Title: Mus musculus Tmem123, Porimin

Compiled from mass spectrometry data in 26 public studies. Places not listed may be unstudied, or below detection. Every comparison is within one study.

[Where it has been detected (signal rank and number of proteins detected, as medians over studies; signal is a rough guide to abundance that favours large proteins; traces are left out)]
• hepatoma cells [#1500 of 8600 (1 study)]
• thoracic aorta [#1900 of 7900 (1 study)]
• spleen [#2900 of 8100 (5 studies, 1300 to 4700)]
• skeletal muscle [#2900 of 7500 (2 studies, 2100 to 3600)]
• bone marrow-derived macrophages [#2700 of 6200 (5 studies, 910 to 4000)]
• BMA3.1A7 cells [#2600 of 5500 (1 study)]
• paw skin [#3300 of 6900 (2 studies, 3200 to 3400)]
• activated B cells [#3600 of 7800 (2 studies, 2300 to 5000)]
• J774A.1 cells [#3200 of 5900 (1 study)]
• glomerulus [#3600 of 6300 (3 studies, 1800 to 4000)]
• immortalized bone marrow-derived macrophages [#3900 of 6300 (1 study)]
• liver [#4900 of 8600 (3 studies, 3500 to 6200)]
• sciatic nerve [#4600 of 6800 (2 studies, 4400 to 4900)]

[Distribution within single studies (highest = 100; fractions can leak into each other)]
• paw skin 100, sciatic nerve 62, dorsal root ganglion 32

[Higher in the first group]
• CD19+ B cells sorted from lymph nodes of adult C57BL/6 mice | LPS and IL-4 (24 h) vs naive | 3.7× (n=3)
• B cells purified from lymph nodes of adult C57BL/6 mice | anti-CD40 + IL-4 (40 h) vs naive | 1.7× (n=3)
• membrane fraction of bone marrow cells from INR leukemic mice co-cultured with bone marrow endothelial cells | Compound 27 Elovl1 inhibitor (7 days) vs vehicle | 1.5× (n=3)
• kidney of mice with hepatocyte-specific Uox deletion and control mice | liver-specific Uox knockout vs control | 2.2× (n=6)
• spleen of C57BL/6J mice | 4 weeks vs 1 week of age | 2.2× (n=10)
• visceral white adipose tissue of adult male C57BL/6 mice | high-fat diet in low responders vs control diet | quantified only in HFD low responders (n=6)

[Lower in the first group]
• B cells purified from lymph nodes of adult C57BL/6 mice | anti-IgM (40 h) vs naive | 2.6× (n=3)
• B cells purified from lymph nodes of adult C57BL/6 mice | anti-IgM + anti-CD40 (40 h) vs naive | 2.2× (n=3)
• B cells purified from lymph nodes of adult C57BL/6 mice | anti-IgM + anti-CD40 + IL-4 (40 h) vs naive | 2.8× (n=3)
• B cells purified from lymph nodes of adult C57BL/6 mice | anti-IgM + IL-4 (40 h) vs naive | 2.5× (n=3)
• kidney of C57BL/6J mice | 4 weeks vs 1 week of age | 1.8× (n=10)
• oocytes isolated from mouse ovaries | postnatal day 15 vs day 10 | 2.2× (n=6)
• mouse RAW264.7 macrophage cells | heat stress vs control | 5.5× (n=3)